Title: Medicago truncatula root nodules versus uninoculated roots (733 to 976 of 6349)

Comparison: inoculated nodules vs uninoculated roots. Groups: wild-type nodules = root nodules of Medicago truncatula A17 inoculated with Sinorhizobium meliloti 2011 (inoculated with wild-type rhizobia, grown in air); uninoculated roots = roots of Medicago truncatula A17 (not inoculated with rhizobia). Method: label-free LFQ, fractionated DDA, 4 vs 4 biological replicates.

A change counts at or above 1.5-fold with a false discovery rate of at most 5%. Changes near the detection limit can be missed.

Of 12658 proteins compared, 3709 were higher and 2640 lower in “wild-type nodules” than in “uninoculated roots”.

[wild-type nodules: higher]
id,protein,matched species,fold change,consistent replicates
sufS,putative cysteine desulfurase,Sinorhizobium meliloti,460×,4/4
rplC,putative 50S ribosomal protein L3,Sinorhizobium meliloti,460×,4/4
glcB,putative malate synthase G,Sinorhizobium meliloti,460×,4/4
hspC2,HspC2 heat shock protein,Sinorhizobium meliloti,460×,4/4
mttB1,Putative trimethylamine methyltransferase,Sinorhizobium meliloti,460×,4/4
nodM,NodM Glucosamine--fructose-6-phosphate aminotransferase,Sinorhizobium meliloti,460×,4/4
gshB1,Putative glutathione synthetase,Sinorhizobium meliloti,440×,4/4
betB,Betaine aldehyde dehydrogenase badh oxidoreductase NAD protein,Sinorhizobium meliloti,440×,4/4
ID:35965621,Putative outer membrane protein,Sinorhizobium meliloti,440×,4/4
nifH,NifH nitrogenase iron protein,Sinorhizobium meliloti,440×,4/4
rpsC,putative 30S ribosomal protein S3,Sinorhizobium meliloti,420×,4/4
ID:35965630,putative transmembrane protein,Sinorhizobium meliloti,420×,4/4
thiB,Thiamine-binding periplasmic protein precursor,Sinorhizobium meliloti,420×,4/4
ID:35967162,Esterase,Sinorhizobium meliloti,420×,4/4
rpsF,Putative 30S ribosomal protein S6,Sinorhizobium meliloti,420×,4/4
pstS,Phosphate binding periplasmic protein,Sinorhizobium meliloti,410×,4/4
ligA,putative DNA ligase,Sinorhizobium meliloti,410×,4/4
ID:35973222,hypothetical protein,Sinorhizobium meliloti,400×,4/4
pgi,putative glucose-6-phosphate isomerase,Sinorhizobium meliloti,400×,4/4
ID:35966753,hypothetical protein,Sinorhizobium meliloti,390×,4/4
LB8,Leghemoglobin 8,Medicago truncatula,390×,4/4
ID:35934542,"Putative TRAP-type quinic acid transporter,periplasmic solute-binding protein",Sinorhizobium meliloti,390×,4/4
rpsA,30S ribosomal protein S1,Sinorhizobium meliloti,390×,4/4
parC,putative topoisomerase IV subunit A,Sinorhizobium meliloti,390×,4/4
gatA,Putative glutamyl-tRNA amidotransferase subunit A,Sinorhizobium meliloti,380×,4/4
frcB,"Putative fructose ABC-type transport system,periplasmic component",Sinorhizobium meliloti,380×,4/4
MTR_4g056360,Legume lectin beta domain protein,Medicago truncatula,380×,4/4
rplF,putative 50S ribosomal protein L6,Sinorhizobium meliloti,380×,4/4
accD,putative acetyl-coenzyme A carboxylase carboxyl transferase subunit beta protein,Sinorhizobium meliloti,370×,4/4
carA,"putative carbamoyl-phosphate synthetase,glutamine-hydrolyzing protein",Sinorhizobium meliloti,370×,4/4
rpmB,putative 50S ribosomal protein L28,Sinorhizobium meliloti,370×,4/4
parB,putative chromosome partitioning protein ParB,Sinorhizobium meliloti,360×,4/4
serC,Putative phosphoserine aminotransferase,Sinorhizobium meliloti,350×,4/4
degP3,Serine protease,Sinorhizobium meliloti,350×,4/4
25494151,Cation/H+ exchanger 3,Medicago truncatula,350×,4/4
hpt,putative hypoxanthine phosphoribosyltransferase,Sinorhizobium meliloti,340×,4/4
icd,putative isocitrate dehydrogenase,Sinorhizobium meliloti,340×,4/4
ID:35973247,Putative thioredoxin protein,Sinorhizobium meliloti,340×,4/4
hupB,DNA-binding protein HU,Sinorhizobium meliloti,340×,4/4
polA,putative DNA polymerase I,Sinorhizobium meliloti,330×,4/4
fhuA2,Putative ferrichrome-iron receptor precursor protein,Sinorhizobium meliloti,330×,4/4
soxA2,Putative sarcosine oxidase alpha subunit transmembrane protein,Sinorhizobium meliloti,330×,4/4
thrA,putative homoserine dehydrogenase,Sinorhizobium meliloti,330×,4/4
rpoC,putative DNA-directed RNA polymerase beta chain,Sinorhizobium meliloti,320×,4/4
rkpA,Putative fatty acid synthase,Sinorhizobium meliloti,320×,4/4
ID:35973442,hypothetical protein,Sinorhizobium meliloti,320×,4/4
ID:35967688,Putative ABC transporter ATP-binding transmembrane protein,Sinorhizobium meliloti,320×,4/4
ID:35918864,hypothetical protein,Sinorhizobium meliloti,310×,4/4
leuC,putative 3-isopropylmalate dehydratase large subunit,Sinorhizobium meliloti,310×,4/4
rpmD,putative 50S ribosomal protein L30,Sinorhizobium meliloti,310×,4/4
gltX,Glutamyl-tRNA synthetase,Sinorhizobium meliloti,310×,4/4
ID:35969023,hypothetical protein,Sinorhizobium meliloti,310×,4/4
ID:35967761,Oxidoreductase,Sinorhizobium meliloti,300×,4/4
ilvH,putative acetolactate synthase isozyme III small subunit,Sinorhizobium meliloti,300×,4/4
etfA1,Putative electron transfer flavoprotein alpha-subunit alpha-ETF flavoprotein,Sinorhizobium meliloti,300×,4/4
kdsA,putative 2-dehydro-3-deoxyphosphooctonate aldolase,Sinorhizobium meliloti,300×,4/4
NIP1,Major intrinsic protein (MIP) family transporter,Medicago truncatula,300×,4/4
rrf,putative ribosome recycling factor (ribosome releasing factor),Sinorhizobium meliloti,290×,4/4
uvrA,putative excinuclease ABC subunit A (DNA repair ATP-binding) protein,Sinorhizobium meliloti,280×,4/4
groES1,10 KD chaperonin A,Sinorhizobium meliloti,280×,4/4
glmM,Phosphoglucosamine mutase,Sinorhizobium meliloti,280×,4/4
kpsF3,Putative arabinose 5-phosphate isomerase,Sinorhizobium meliloti,280×,4/4
rkpU,Capsule polysaccharide exporter,Sinorhizobium meliloti,270×,4/4
uvrB,putative excinuclease ABC subunit B,Sinorhizobium meliloti,270×,4/4

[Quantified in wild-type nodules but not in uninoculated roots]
gene or accession,protein name,matched species,replicates detected
ID:35967446,hypothetical protein,Sinorhizobium meliloti,4/4
potF,putative putrescine-binding periplasmic protein,Sinorhizobium meliloti,4/4
hisF,putative imidazole glycerol phosphate synthase subunit HisF,Sinorhizobium meliloti,4/4
ID:35968781,hypothetical protein,Sinorhizobium meliloti,4/4
dppB1,"Oligopeptide ABC transporter,permease component",Sinorhizobium meliloti,4/4
ID:35965683,putative signal peptide protein,Sinorhizobium meliloti,4/4
hemH,putative ferrochelatase,Sinorhizobium meliloti,4/4
ID:35967414,Putative acetyltransferase,Sinorhizobium meliloti,4/4
ID:35966965,putative transmembrane protein,Sinorhizobium meliloti,4/4
MTR_3g010490,Nodule Cysteine-Rich (NCR) secreted peptide,Medicago truncatula,4/4
lrp1,putative leucine-responsive regulatory protein,Sinorhizobium meliloti,4/4
ID:35967257,hypothetical protein,Sinorhizobium meliloti,4/4
ID:35968184,hypothetical protein,Sinorhizobium meliloti,4/4
ID:35965819,Putative transcriptional regulator,Sinorhizobium meliloti,4/4
ID:35935491,hypothetical protein,Sinorhizobium meliloti,4/4
folD2,"putative bifunctional protein : methylenetetrahydrofolate dehydrogenase,methenyltetrahydrofolate cyclohydrolase",Sinorhizobium meliloti,4/4
ID:35966311,putative ferredoxin reductase,Sinorhizobium meliloti,4/4
rpsT,30S ribosomal protein S20,Sinorhizobium meliloti,4/4
qor,putative quinone oxidoreductase,Sinorhizobium meliloti,4/4
ID:35965738,putative enoyl CoA hydratase,Sinorhizobium meliloti,4/4
ID:35936282,"Putative sulfate uptake ABC transporter,periplasmic solute-binding protein",Sinorhizobium meliloti,4/4
ID:35966420,Putative hemolysin protein,Sinorhizobium meliloti,4/4
ID:35965773,"putative RNA methyltransferase,TrmH family",Sinorhizobium meliloti,4/4
ubiG,Putative 3-demethylubiquinone-9 3-methyltransferase,Sinorhizobium meliloti,4/4
bcp,Putative bacterioferritin comigratory protein,Sinorhizobium meliloti,4/4
rpmI,putative 50S ribosomal protein L35,Sinorhizobium meliloti,4/4
pssA,Phosphatidylserine synthase,Sinorhizobium meliloti,4/4
11420018,"Transmembrane protein, putative",Medicago truncatula,4/4
pyrF,putative orotidine 5-phosphate decarboxylase,Sinorhizobium meliloti,4/4
rhlE1,Putative ATP-dependent RNA helicase,Sinorhizobium meliloti,4/4
ID:35965936,putative transmembrane protein,Sinorhizobium meliloti,4/4
MTR_7g037690,Nodule Cysteine-Rich (NCR) secreted peptide,Medicago truncatula,4/4
radA,Putative DNA repair protein,Sinorhizobium meliloti,4/4
ID:35968697,hypothetical protein,Sinorhizobium meliloti,4/4
ID:35918812,Metallo-beta-lactamase superfamily protein,Sinorhizobium meliloti,4/4
gst15,Putative glutathione S-transferase,Sinorhizobium meliloti,4/4
ID:35968907,Hypothetical protein,Sinorhizobium meliloti,4/4
ID:35965734,Putative [acyl-carrier-protein] reductase,Sinorhizobium meliloti,4/4
ID:35935088,Hypothetical protein,Sinorhizobium meliloti,4/4
surE,5-nucleotidase SurE,Sinorhizobium meliloti,4/4
ID:35966492,putative transmembrane protein,Sinorhizobium meliloti,4/4
ilvE1,putative branched-chain amino acid aminotransferase,Sinorhizobium meliloti,4/4
ID:35968765,"Transcription regulator,BolA/YrbA family",Sinorhizobium meliloti,4/4
G7KXD5,Peptide transporter,Medicago truncatula,4/4
25490403,Expansin,Medicago truncatula,4/4
ID:35973306,putative transmembrane protein,Sinorhizobium meliloti,4/4
tyrC,Putative cyclohexadienyl dehydrogenase and ADH prephenate dehydrogenase,Sinorhizobium meliloti,4/4
metI,putative D-methionine transport system permease protein MetI,Sinorhizobium meliloti,4/4
cspA5,Putative cold shock transcription regulator,Sinorhizobium meliloti,4/4
ID:35967840,Putative (3R)-hydroxymyristoyl-[acyl carrier] dehydratase transmembrane protein,Sinorhizobium meliloti,4/4
aapQ,putative general L-amino acid transport permease ABC transporter,Sinorhizobium meliloti,4/4
ID:35966853,Hypothetical protein,Sinorhizobium meliloti,4/4
MTR_4g066070,Nodule-specific Glycine Rich Peptide,Medicago truncatula,4/4
ID:35965828,hypothetical protein,Sinorhizobium meliloti,4/4
ihfB,putative integration host factor beta-subunit,Sinorhizobium meliloti,4/4
ID:35965767,Putative protease IV transmembrane protein,Sinorhizobium meliloti,4/4
ID:35968900,Hypothetical protein signal peptide,Sinorhizobium meliloti,4/4
ID:35973341,Putative ATP-binding ABC transporter,Sinorhizobium meliloti,4/4
MTR_6g445080,Nodule Cysteine-Rich (NCR) secreted peptide,Medicago truncatula,4/4
11436765,Protein DETOXIFICATION,Medicago truncatula,4/4
rpmE,putative 50S ribosomal protein L31,Sinorhizobium meliloti,4/4
ID:35968287,hypothetical protein,Sinorhizobium meliloti,4/4
murF,"ProbableUDP-N-acetylmuramoylalanyl-D-glutamyl-2, 6-diaminopimelate--D-alanyl-D-alanyl ligase",Sinorhizobium meliloti,4/4
pdxR,4-phospho-D-erythronate dehydrogenase,Sinorhizobium meliloti,4/4

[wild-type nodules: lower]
gene or accession,accession,protein name,fold change,consistent replicates
11419111,G7JWJ0,LysM-domain receptor-like kinase,6.3×,4/4
11445174,G7JNN6,Cysteine synthase,6.3×,4/4
25495960,A6XNC3,Glycosyltransferase,6.3×,4/4
G7JC84,G7JC84,Beta-galactosidase,6.2×,3/3
25500575,A0A072TMU1,LRR receptor-like kinase,6.1×,4/4
25492723,I3SWL0,Lipid transfer protein,6.1×,4/4
11416176,G7KKR0,Lipid transfer protein,6.1×,4/4
MTR_2g076490,G7IH57,Epidermis-specific secreted EP1-like glycoprotein,6.1×,4/4
11446100,G7KWU1,ACT domain protein,6×,2/2
G7JWQ4,G7JWQ4,Chorismate mutase,6×,4/4
25502900,A0A072TSL7,Multi-copper oxidase-like protein,6×,4/4
11424424,G7I8H9,Dirigent protein,6×,3/3
11422591,G7J9Y3,Chromosome condensation regulator RCC1 repeat protein,6×,4/4
MTR_4g063930,A0A072UWB3,Kinase 1B,6×,4/4
11410956,G7L6H0,"Glutathione S-transferase, amino-terminal domain protein",5.9×,4/4
25498305,A0A072TZQ6,Purple acid phosphatase,5.9×,3/3
MTR_7g082537,A0A072U1A6,Wall-associated receptor kinase carboxy-terminal protein,5.9×,2/2
25497578,A0A072TWA0,PLC-like phosphodiesterase superfamily protein,5.9×,4/4
25486561,A0A072V7M8,Flavin-containing monooxygenase,5.8×,2/2
11423109,Q1SN29,LRR receptor-like kinase,5.8×,4/4
11415181,G7ZYC8,LRR receptor-like kinase family protein,5.8×,4/4
11407910,G7IHC3,Dual-specificity kinase domain protein,5.8×,4/4
11427739,B7FGU7,Cytochrome b6-f complex iron-sulfur subunit,5.7×,2/2
11426135,B7FMF6,Polyketide cyclase/dehydrase and lipid transporter,5.7×,4/4
11411832,G7L8F9,Pathogenesis-related protein bet V I family protein,5.7×,4/4
11425066,G7IEF0,Xyloglucanase-specific endoglucanase inhibitor protein,5.7×,4/4
11432664,G7KZ23,3-demethylubiquinone-9 3-methyltransferase domain protein,5.7×,4/4
25494125,A0A072V2P9,Carboxypeptidase,5.7×,4/4
11423230,G7K2W6,Glycosyltransferase,5.7×,4/4
11413892,G7IEK6,Pollen Ole e I family allergen,5.7×,4/4
25480656,A0A072THE8,Albumin-2 protein,5.7×,3/3
11429945,G7KD12,Oxygen-evolving enhancer protein 2-1,5.6×,4/4
G7L794,G7L794,Fasciclin domain protein,5.6×,4/4
11410784,G7IH23,1-aminocyclopropane-1-carboxylate oxidase-like protein,5.6×,4/4
11443820,G7IPT0,Ubiquitin-conjugating enzyme E2,5.6×,4/4
11418281,G7IW38,NADPH:quinone oxidoreductase-like protein,5.6×,4/4
25493356,A0A072UQJ9,Reticuline oxidase-like protein,5.6×,4/4
25482166,A0A072VEY9,Ornithine carbamoyltransferase,5.5×,4/4
G7IQZ2,G7IQZ2,LRR receptor-like kinase,5.5×,4/4
11413927,G7IMY8,Disease resistance response protein Pi176,5.5×,4/4
G7IJU3,G7IJU3,Peroxidase,5.5×,3/3
MTR_0001s0660,A0A072TLN4,Zinc-binding alcohol dehydrogenase family protein,5.5×,4/4
25500921,A0A072TNE0,GDSL-like lipase/acylhydrolase,5.5×,4/4
25491724,A0A072UJD7,Peroxidase,5.4×,4/4
A0A072UZ20,A0A072UZ20,Kinase 1B,5.4×,4/4
25497195,A0A072UAU3,"Gibberellin receptor GID1, putative",5.4×,4/4
11445314,G7L730,Glycosyltransferase family 92 protein,5.4×,2/2
11408808,G7IMZ0,Disease-resistance response protein,5.4×,2/2
11432319,G7J6F5,HXXXD-type acyl-transferase family protein,5.4×,4/4
25482868,A0A072VHR8,DNA-binding protein SMUBP-2,5.4×,4/4
A0A072V366,A0A072V366,High affinity sulfate transporter type 1,5.3×,3/3
11446388,Q2HRX3,Pectinesterase,5.3×,4/4
11424306,G7LCH3,Alpha/beta fold hydrolase,5.3×,3/3
25482732,A0A072VRS5,Kunitz type trypsin inhibitor / Alpha-fucosidase,5.3×,4/4
11411110,G7K9I6,Disease resistance protein (CC-NBS-LRR class) family protein,5.3×,3/3
Q2HTS7,Q2HTS7,"Cig3, related",5.3×,2/2
11431072,G7ICD6,Sigma factor sigb regulation rsbq-like protein,5.3×,4/4
25500069,A0A072TM25,Patatin,5.3×,4/4
G7LDK1,G7LDK1,Cytochrome P450 family protein,5.3×,4/4
25502506,A0A072TQN9,Plastocyanin-like domain protein,5.3×,4/4
11415714,G7KTA5,Macrophage migration inhibition factor-like protein,5.2×,4/4
25487125,A0A072VA38,Cytochrome P450 family monooxygenase,5.2×,4/4
11407644,G7IDS0,Alpha-L-arabinofuranosidase/beta-D-xylosidase,5.2×,3/3
A0A072V8I6,A0A072V8I6,Putative carboxylesterase,5.2×,4/4

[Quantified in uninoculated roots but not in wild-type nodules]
gene or accession,accession,protein name,replicates detected
25501406,I3S6C2,UDP-glucosyltransferase family protein,4/4
11412917,G7K716,Plant/F14N23-31 protein,4/4
A0A072TQ29,A0A072TQ29,Receptor-like serine/threonine-protein kinase,4/4
MTR_8g068120,G7LII6,Rhamnogalacturonate lyase B-like protein,4/4
11412624,G7JVP4,HXXXD-type acyl-transferase family protein,4/4
11441042,G7KG66,DUF7054 domain-containing protein,4/4
11431155,G7JFV6,Nitroreductase family protein,4/4
11430839,G7KZJ5,Photosystem I reaction center subunit IV A,4/4
A0A072U367,A0A072U367,Auxin efflux carrier component,4/4
11434194,G7L0U0,Putative rubredoxin-type,4/4
A0A072UJS0,A0A072UJS0,Uncharacterized protein,4/4
11439901,G7K4U9,Transmembrane amino acid transporter family protein,4/4
25502189,A0A072TUM6,Putative transcription factor C2H2 family,4/4
25491831,A0A072UU36,"Low psii accumulation protein, putative",4/4
A0A072VD51,A0A072VD51,LRR receptor-like kinase plant,4/4
11430669,G7L4Y8,Pollen Ole e I family allergen,4/4
25500610,A0A072TMX2,Late embryogenesis abundant protein,4/4
25487361,A0A072VAW9,Glycoside hydrolase family 1 protein,4/4
11406904,G7IQG1,Putative transcription factor WRKY family,4/4
11437066,G7K3F3,Peroxisomal small heat shock protein,4/4
G7JFJ6,G7JFJ6,Cellulose synthase,4/4
A0A072VEK5,A0A072VEK5,Phosphatidic acid phosphohydrolase,4/4
11419938,G7JC87,Eukaryotic aspartyl protease family protein,4/4
25492759,A0A072UX77,Protein DETOXIFICATION,4/4
11425746,G7J7N8,ADP/ATP carrier protein,4/4
G7IV06,G7IV06,Ent-kaurene synthase,4/4
MTR_3g102390,G7J707,Carbohydrate esterase plant-like protein,4/4
A0A072V334,A0A072V334,ATP-dependent protease LA (Lon) domain protein,4/4
11436491,G7JXH2,FAD/NAD(P)-binding oxidoreductase family protein,4/4
A0A072VLW5,A0A072VLW5,EF hand calcium-binding family protein,4/4
25500338,A0A072TXC9,Putative PUB domain-containing protein,4/4
MTR_8g104080,G7L915,Cytochrome P450 family 71 protein,4/4
25479592,A0A072TJ58,Pentatricopeptide (PPR) repeat protein,4/4
MTR_4g035180,G7JRB2,Serine/Threonine-kinase CCR3-like protein,4/4
25491709,A0A072UHQ2,RING-type E3 ubiquitin transferase,4/4
11421951,G7IWL6,Putative PsbP family protein,4/4
11413151,G7IC23,Peroxidase,4/4
11438178,G7JUX8,MLO-like protein,4/4
11434632,G7I3E0,Pentatricopeptide (PPR) repeat protein,4/4
11444667,G7JDL2,Multi-copper oxidase-like protein,4/4
11430848,G7J1D0,Glycosyltransferase,4/4
25498997,Q2HUG6,ICE-like protease (Caspase) p20 domain protein,4/4
11406661,G7JA00,NB-ARC domain disease resistance protein,4/4
11423887,G7J1T2,Calcium-dependent lipid-binding (CaLB domain) family protein,4/4
A0A072V2E2,A0A072V2E2,LRR and NB-ARC domain disease resistance protein,4/4
A0A072VAF6,A0A072VAF6,"COP1-interacting protein, putative",4/4
11407141,G7LER0,IAA-amino acid hydrolase ILR1-like protein,4/4
25492443,A0A072UK13,Class III homeodomain leucine zipper protein,4/4
A0A072V6D5,A0A072V6D5,Putative transcription regulator mTERF family,4/4
11431756,G7KYM9,Lipoxygenase,4/4
11419205,G7I4I6,Disease resistance protein (CC-NBS-LRR class) family protein,4/4
A0A072VBZ0,A0A072VBZ0,"Structural constituent of cell wall protein, putative",4/4